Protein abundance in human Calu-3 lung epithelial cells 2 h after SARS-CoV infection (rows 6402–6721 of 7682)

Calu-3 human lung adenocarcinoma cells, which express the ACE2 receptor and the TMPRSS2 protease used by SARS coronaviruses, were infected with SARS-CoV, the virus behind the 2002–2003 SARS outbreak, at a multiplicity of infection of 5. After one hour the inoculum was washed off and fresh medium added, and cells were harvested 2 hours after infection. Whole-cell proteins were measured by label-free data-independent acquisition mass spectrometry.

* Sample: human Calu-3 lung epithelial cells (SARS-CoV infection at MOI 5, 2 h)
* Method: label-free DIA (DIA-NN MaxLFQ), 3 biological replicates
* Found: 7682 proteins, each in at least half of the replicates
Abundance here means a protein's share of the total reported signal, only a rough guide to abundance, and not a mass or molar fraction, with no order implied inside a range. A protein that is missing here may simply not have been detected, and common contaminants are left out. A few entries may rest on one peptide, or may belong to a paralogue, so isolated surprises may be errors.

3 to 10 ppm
gene,name
ABCD4,Lysosomal cobalamin transporter ABCD4
ABL2,Tyrosine-protein kinase ABL2
ADIPOR1,Adiponectin receptor protein 1
AGAP3,"Arf-GAP with GTPase, ANK repeat and PH domain-containing protein 3"
AGTPBP1,Cytosolic carboxypeptidase 1
AJUBA,LIM domain-containing protein ajuba
AKAP10,"A-kinase anchor protein 10, mitochondrial"
ALKBH7,"Alpha-ketoglutarate-dependent dioxygenase alkB homolog 7, mitochondrial"
AMOTL2,Angiomotin-like protein 2
AMT,"Aminomethyltransferase, mitochondrial"
ANKRD27,Ankyrin repeat domain-containing protein 27
ANKS4B,Ankyrin repeat and SAM domain-containing protein 4B
ANTXR2,Anthrax toxin receptor 2
AP4E1,AP-4 complex subunit epsilon-1
APC,Adenomatous polyposis coli protein
APH1B,Gamma-secretase subunit APH-1B
APOBEC3B,DNA dC->dU-editing enzyme APOBEC-3B
ARAP2,"Arf-GAP with Rho-GAP domain, ANK repeat and PH domain-containing protein 2"
ARID2,AT-rich interactive domain-containing protein 2
ARL14EP,ARL14 effector protein
ARMCX5,Armadillo repeat-containing X-linked protein 5
ARNT,Aryl hydrocarbon receptor nuclear translocator
ARRB2,Beta-arrestin-2
ARSD,Arylsulfatase D
ASB1,Ankyrin repeat and SOCS box protein 1
ATF1,Cyclic AMP-dependent transcription factor ATF-1
ATG4A,Cysteine protease ATG4A
ATP11C,Phospholipid-transporting ATPase IG
ATRIP,ATR-interacting protein
B4GALT4,"Beta-1,4-galactosyltransferase 4"
BAP1,Ubiquitin carboxyl-terminal hydrolase BAP1
BCL7B,B-cell CLL/lymphoma 7 protein family member B
BLTP2,Bridge-like lipid transfer protein family member 2
BNIP3L,BCL2/adenovirus E1B 19 kDa protein-interacting protein 3-like
BSPRY,B box and SPRY domain-containing protein
C19orf12,Protein C19orf12
C1orf52,UPF0690 protein C1orf52
C3orf38,Uncharacterized protein C3orf38
C6orf120,UPF0669 protein C6orf120
CAPN15,Calpain-15
CASP2,Caspase-2
CCNB2,G2/mitotic-specific cyclin-B2
CD109,CD109 antigen
CDC34,Ubiquitin-conjugating enzyme E2 R1
CDC45,Cell division control protein 45 homolog
CDCA3,Cell division cycle-associated protein 3
CES3,Carboxylesterase 3
CETN3,Centrin-3
CGREF1,Cell growth regulator with EF hand domain protein 1
CHAF1A,Chromatin assembly factor 1 subunit A
CHST14,Carbohydrate sulfotransferase 14
CIT,Citron Rho-interacting kinase
CIZ1,Cip1-interacting zinc finger protein
CNOT6,CCR4-NOT transcription complex subunit 6
CNST,Consortin
COA4,"Cytochrome c oxidase assembly factor 4 homolog, mitochondrial"
COX8A,"Cytochrome c oxidase subunit 8A, mitochondrial"
CPTP,Ceramide-1-phosphate transfer protein
CRACDL,CRACD-like protein
CREBBP,CREB-binding protein
CTNNBIP1,Beta-catenin-interacting protein 1
CUEDC1,CUE domain-containing protein 1
CUEDC2,CUE domain-containing protein 2
CUL7,Cullin-7
CYLD,Ubiquitin carboxyl-terminal hydrolase CYLD
DAAM1,Disheveled-associated activator of morphogenesis 1
DCUN1D3,DCN1-like protein 3
DEF6,Differentially expressed in FDCP 6 homolog
DEPDC1B,DEP domain-containing protein 1B
DNASE1L1,Deoxyribonuclease-1-like 1
DOP1B,Protein DOP1B
DROSHA,Ribonuclease 3
DSEL,Dermatan-sulfate epimerase-like protein
EEF1AKMT2,EEF1A lysine methyltransferase 2
EHMT1,Histone-lysine N-methyltransferase EHMT1
ELP6,Elongator complex protein 6
EPG5,Ectopic P granules protein 5 homolog
ESRRA,Steroid hormone receptor ERR1
EZH2,Histone-lysine N-methyltransferase EZH2
FAAH,Fatty-acid amide hydrolase 1
FAM221A,Protein FAM221A
FARP1,"FERM, ARHGEF and pleckstrin domain-containing protein 1"
FEZF2,Fez family zinc finger protein 2
FGFR1OP2,FGFR1 oncogene partner 2
FKBP14,Peptidyl-prolyl cis-trans isomerase FKBP14
FKBP7,Peptidyl-prolyl cis-trans isomerase FKBP7
FLNC,Filamin-C
FMC1,Protein FMC1 homolog
FOXJ3,Forkhead box protein J3
GAS2L3,GAS2-like protein 3
GBP3,Guanylate-binding protein 3
GDE1,Glycerophosphodiester phosphodiesterase 1
GDPGP1,GDP-D-glucose phosphorylase 1
GFOD2,Glucose-fructose oxidoreductase domain-containing protein 2
GLMP,Glycosylated lysosomal membrane protein
GPATCH11,G patch domain-containing protein 11
GPATCH2,G patch domain-containing protein 2
GPX3,Glutathione peroxidase 3
GUCY1A1,Guanylate cyclase soluble subunit alpha-1
HABP2,Factor VII-activating protease
HAUS7,HAUS augmin-like complex subunit 7
HDAC7,Histone deacetylase 7
HEATR5A,HEAT repeat-containing protein 5A
HEXIM2,Protein HEXIM2
HGSNAT,Heparan-alpha-glucosaminide N-acetyltransferase
HLA-DPA1,"HLA class II histocompatibility antigen, DP alpha 1 chain"
HS6ST2,Heparan-sulfate 6-O-sulfotransferase 2
IDUA,Alpha-L-iduronidase
IFT140,Intraflagellar transport protein 140 homolog
IFT20,Intraflagellar transport protein 20 homolog
IFT22,Intraflagellar transport protein 22 homolog
IFT56,Intraflagellar transport protein 56
IL13RA1,Interleukin-13 receptor subunit alpha-1
ING3,Inhibitor of growth protein 3
ING4,Inhibitor of growth protein 4
INTS6,Integrator complex subunit 6
IQCE,IQ domain-containing protein E
IRAK2,Interleukin-1 receptor-associated kinase-like 2
KANSL2,KAT8 regulatory NSL complex subunit 2
KATNB1,Katanin p80 WD40 repeat-containing subunit B1
KBTBD11,Kelch repeat and BTB domain-containing protein 11
KDM5B,Lysine-specific demethylase 5B
KIAA0513,Uncharacterized protein KIAA0513
KIF15,Kinesin-like protein KIF15
KIF18A,Kinesin-like protein KIF18A
KLF3,Krueppel-like factor 3
KLHL36,Kelch-like protein 36
KRIT1,Krev interaction trapped protein 1
LARGE2,Xylosyl- and glucuronyltransferase LARGE2
LARP1B,La-related protein 1B
LCOR,Ligand-dependent corepressor
LDLRAP1,Low density lipoprotein receptor adapter protein 1
LENG9,Leukocyte receptor cluster member 9
LMF1,Lipase maturation factor 1
LPIN3,Phosphatidate phosphatase LPIN3
LRCH3,DISP complex protein LRCH3
LRCH4,Leucine-rich repeat and calponin homology domain-containing protein 4
LRIF1,Ligand-dependent nuclear receptor-interacting factor 1
LRRC36,Leucine-rich repeat-containing protein 36
LYRM4,LYR motif-containing protein 4
LZTR1,Leucine-zipper-like transcriptional regulator 1
MADD,MAP kinase-activating death domain protein
MAEL,Protein maelstrom homolog
MAFG,Transcription factor MafG
MAGED1,Melanoma-associated antigen D1
MAPKAP1,Target of rapamycin complex 2 subunit MAPKAP1
MAST2,Microtubule-associated serine/threonine-protein kinase 2
MED10,Mediator of RNA polymerase II transcription subunit 10
MED4,Mediator of RNA polymerase II transcription subunit 4
MED7,Mediator of RNA polymerase II transcription subunit 7
METTL18,Histidine protein methyltransferase 1 homolog
METTL21A,Protein N-lysine methyltransferase METTL21A
METTL8,Methyltransferase-like protein
MFAP3,Microfibril-associated glycoprotein 3
MITD1,MIT domain-containing protein 1
MKRN1,E3 ubiquitin-protein ligase makorin-1
MMADHC,Cobalamin trafficking protein CblD
MPDZ,Multiple PDZ domain protein
MPZL2,Myelin protein zero-like protein 2
MRPL57,Large ribosomal subunit protein mL63
MTMR9,Myotubularin-related protein 9
MTRES1,Mitochondrial transcription rescue factor 1
MTRF1,"Peptide chain release factor 1, mitochondrial"
MXRA7,Matrix-remodeling-associated protein 7
NAA38,"N-alpha-acetyltransferase 38, NatC auxiliary subunit"
NAXD,ATP-dependent (S)-NAD(P)H-hydrate dehydratase
NCOA7,Nuclear receptor coactivator 7
NCS1,Neuronal calcium sensor 1
NDRG2,Protein NDRG2
NDST1,Bifunctional heparan sulfate N-deacetylase/N-sulfotransferase 1
NDUFC1,"NADH dehydrogenase [ubiquinone] 1 subunit C1, mitochondrial"
NECTIN1,Nectin-1
NEGR1,Neuronal growth regulator 1
NEIL2,Endonuclease 8-like 2
NEXN,Nexilin
NFKBIL1,NF-kappa-B inhibitor-like protein 1
NFRKB,Nuclear factor related to kappa-B-binding protein
NMRK1,Nicotinamide riboside kinase 1
NOS1AP,Carboxyl-terminal PDZ ligand of neuronal nitric oxide synthase protein
NPHP3,Nephrocystin-3
NR1H3,Oxysterols receptor LXR-alpha
NR2C2,Nuclear receptor subfamily 2 group C member 2
NRCAM,Neuronal cell adhesion molecule
NRP1,Neuropilin-1
NTAQ1,Protein N-terminal glutamine amidohydrolase
NUDT14,Uridine diphosphate glucose pyrophosphatase NUDT14
NUDT15,Nucleotide triphosphate diphosphatase NUDT15
NUMBL,Numb-like protein
OTUD5,OTU domain-containing protein 5
PAAT,ATPase PAAT
PACS2,Phosphofurin acidic cluster sorting protein 2
PDE1C,"Dual specificity calcium/calmodulin-dependent 3',5'-cyclic nucleotide phosphodiesterase 1C"
PDK2,"[Pyruvate dehydrogenase (acetyl-transferring)] kinase isozyme 2, mitochondrial"
PGAP2,Acyltransferase PGAP2
PHLDB3,Pleckstrin homology-like domain family B member 3
PHLPP1,PH domain leucine-rich repeat-containing protein phosphatase 1
PIAS2,E3 SUMO-protein ligase PIAS2
PIDD1,p53-induced death domain-containing protein 1
PIGM,"GPI alpha-1,4-mannosyltransferase I, catalytic subunit"
PIGN,GPI ethanolamine phosphate transferase 1
PIK3C2B,Phosphatidylinositol 4-phosphate 3-kinase C2 domain-containing subunit beta
PLCB4,"1-phosphatidylinositol 4,5-bisphosphate phosphodiesterase beta-4"
PLEKHA4,Pleckstrin homology domain-containing family A member 4
PLEKHB2,Pleckstrin homology domain-containing family B member 2
PLEKHG2,Pleckstrin homology domain-containing family G member 2
PLXNB1,Plexin-B1
POGLUT2,Protein O-glucosyltransferase 2
POLA1,DNA polymerase alpha catalytic subunit
POLG2,DNA polymerase subunit gamma-2
POP7,Ribonuclease P protein subunit p20
PPCDC,Phosphopantothenoylcysteine decarboxylase
PPDPF,Pancreatic progenitor cell differentiation and proliferation factor
PPP1R9A,Neurabin-1
PRKAR1B,cAMP-dependent protein kinase type I-beta regulatory subunit
PRMT6,Protein arginine N-methyltransferase 6
PRMT7,Protein arginine N-methyltransferase 7
PRPF18,Pre-mRNA-splicing factor 18
PRR14L,Protein PRR14L
PTCD2,"Pentatricopeptide repeat-containing protein 2, mitochondrial"
PTGES,Prostaglandin E synthase
PTK6,Protein-tyrosine kinase 6
PTOV1,Prostate tumor-overexpressed gene 1 protein
PTP4A2,Protein tyrosine phosphatase type IVA 2
PTX3,Pentraxin-related protein PTX3
PUSL1,tRNA pseudouridine synthase-like 1
RAB11FIP4,Rab11 family-interacting protein 4
RANGRF,Ran guanine nucleotide release factor
RASEF,Ras and EF-hand domain-containing protein
RAVER2,Ribonucleoprotein PTB-binding 2
RC3H1,Roquin-1
RERE,Arginine-glutamic acid dipeptide repeats protein
RIPK3,Receptor-interacting serine/threonine-protein kinase 3
RMI2,RecQ-mediated genome instability protein 2
RNASEH1,Ribonuclease H1
RNF123,E3 ubiquitin-protein ligase RNF123
RNF169,E3 ubiquitin-protein ligase RNF169
RNPC3,RNA-binding region-containing protein 3
RPAP2,Putative RNA polymerase II subunit B1 CTD phosphatase RPAP2
RSPRY1,RING finger and SPRY domain-containing protein 1
RUSC1,AP-4 complex accessory subunit RUSC1
SCEL,Sciellin
SEC14L1,SEC14-like protein 1
SENP1,Sentrin-specific protease 1
SEPSECS,O-phosphoseryl-tRNA(Sec) selenium transferase
SGSM3,Small G protein signaling modulator 3
SHROOM1,Protein Shroom1
SHROOM2,Protein Shroom2
SKA3,Spindle and kinetochore-associated protein 3
SLBP,Histone RNA hairpin-binding protein
SLC25A16,Solute carrier family 25 member 16
SLC34A2,Sodium-dependent phosphate transport protein 2B
SLC5A6,Sodium-dependent multivitamin transporter
SLC7A6,Y+L amino acid transporter 2
SLC9A1,Sodium/hydrogen exchanger 1
SLCO4A1,Solute carrier organic anion transporter family member 4A1
SLFN11,Schlafen family member 11
SLFN14,Protein SLFN14
SMUG1,Single-strand selective monofunctional uracil DNA glycosylase
SNX13,Sorting nexin-13
SP3,Transcription factor Sp3
SPATA33,Spermatogenesis-associated protein 33
SPINDOC,Spindlin interactor and repressor of chromatin-binding protein
SRCIN1,SRC kinase signaling inhibitor 1
SRD5A3,Polyprenal reductase
SREBF2,Sterol regulatory element-binding protein 2
SSNA1,Microtubule nucleation factor SSNA1
ST6GALNAC1,"Alpha-N-acetylgalactosaminide alpha-2,6-sialyltransferase 1"
STAP2,Signal-transducing adaptor protein 2
STK38L,Serine/threonine-protein kinase 38-like
STXBP1,Syntaxin-binding protein 1
STXBP5,Syntaxin-binding protein 5
SUPT20H,Transcription factor SPT20 homolog
TAB2,TGF-beta-activated kinase 1 and MAP3K7-binding protein 2
TADA2B,Transcriptional adapter 2-beta
TAF12,Transcription initiation factor TFIID subunit 12
TAF8,Transcription initiation factor TFIID subunit 8
TATDN3,Deoxyribonuclease TATDN3
TBP,TATA-box-binding protein
TCEAL1,Transcription elongation factor A protein-like 1
TCP11L1,T-complex protein 11-like protein 1
TEAD1,Transcriptional enhancer factor TEF-1
TEFM,"Transcription elongation factor, mitochondrial"
TENT2,Poly(A) RNA polymerase GLD2
THEMIS2,Protein THEMIS2
TMEM222,Transmembrane protein 222
TOP3A,DNA topoisomerase 3-alpha
TPST2,Protein-tyrosine sulfotransferase 2
TRAF3IP2,E3 ubiquitin ligase TRAF3IP2
TRAF7,E3 ubiquitin-protein ligase TRAF7
TRHDE,Thyrotropin-releasing hormone-degrading ectoenzyme
TRPS1,Zinc finger transcription factor Trps1
TRPV4,Transient receptor potential cation channel subfamily V member 4
TSC22D4,TSC22 domain family protein 4
TTK,Dual specificity protein kinase TTK
TUBGCP6,Gamma-tubulin complex component 6
TWNK,Twinkle mtDNA helicase
TXNDC11,Thioredoxin domain-containing protein 11
TXNIP,Thioredoxin-interacting protein
TXNL4B,Thioredoxin-like protein 4B
UTP23,rRNA-processing protein UTP23 homolog
WDFY3,WD repeat and FYVE domain-containing protein 3
WDR41,WD repeat-containing protein 41
WDR91,WD repeat-containing protein 91
YOD1,Ubiquitin thioesterase OTU1
ZBTB33,Transcriptional regulator Kaiso
ZBTB9,Zinc finger and BTB domain-containing protein 9
ZDHHC21,Palmitoyltransferase ZDHHC21
ZDHHC7,Palmitoyltransferase ZDHHC7
ZFP64,Zinc finger protein 64
ZMIZ1,Zinc finger MIZ domain-containing protein 1
ZMYND11,Zinc finger MYND domain-containing protein 11
ZNF217,Zinc finger protein 217
ZNF316,Zinc finger protein 316
ZNF462,Zinc finger protein 462
ZNF516,Zinc finger protein 516
ZNF524,Zinc finger protein 524
ZNF593,Zinc finger protein 593
ZNF629,Zinc finger protein 629
ZNF800,Zinc finger protein 800
ZSCAN18,Zinc finger and SCAN domain-containing protein 18